**Canis lupus SEC24 homolog B, COPII coat complex component (SEC24B) [A0A5F4CXF4]**

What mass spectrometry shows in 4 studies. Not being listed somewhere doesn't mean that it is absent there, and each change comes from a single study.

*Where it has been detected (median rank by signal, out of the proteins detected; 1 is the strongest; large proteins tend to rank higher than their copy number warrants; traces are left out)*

* endothelial colony-forming cells  #1600 of 7200 (1 study)
* mammary tumor  #870 of 2000 (1 study)

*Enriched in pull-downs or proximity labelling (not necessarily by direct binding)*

* OSBP-TurboID vs wild-type cells without TurboID, in streptavidin pull-downs from canine MDCK cells stably expressing OSBP-TurboID-HA vs streptavidin pull-downs from wild-type canine MDCK cells without TurboID: 3.9x (n=3)
* Pals1-APEX2-EGFP with H2O2 (0 min) vs no-peroxide control, in streptavidin pull-downs of APEX2 proximity-labelled proteins from MDCK-II cells: 20x (n=3)